## Chaetomium thermophilum CTHT_0048210 – Histone H2B [G0SAY2]

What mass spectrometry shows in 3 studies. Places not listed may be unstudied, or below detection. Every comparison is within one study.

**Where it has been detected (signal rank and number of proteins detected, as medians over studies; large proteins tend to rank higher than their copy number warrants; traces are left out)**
cultured cells; #130 of 5000 (1 study)
mycelium; #300 of 3700 (1 study)

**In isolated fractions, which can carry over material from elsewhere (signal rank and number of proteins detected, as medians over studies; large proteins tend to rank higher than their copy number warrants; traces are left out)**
cultured cells, high-molecular-weight SEC fractions; #300 of 3000 (1 study)